Pseudomonas aeruginosa PA14_37200, ATPase [A0A0H2ZAJ2]

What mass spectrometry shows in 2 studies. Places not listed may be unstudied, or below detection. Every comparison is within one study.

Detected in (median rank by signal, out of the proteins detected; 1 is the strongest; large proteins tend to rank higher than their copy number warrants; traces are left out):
cultured cells: #2200 of 4400 (1 study)

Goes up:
10 µM calprotectin vs untreated, in Pseudomonas aeruginosa PA14 cells grown in metal-replete chemically defined medium: 4.6× (n=5)

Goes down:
nutrient-replete growth vs 48 h nitrogen starvation, in Pseudomonas aeruginosa UCBPP-PA14 cells in MOPS minimal medium: 1.7× (n=4)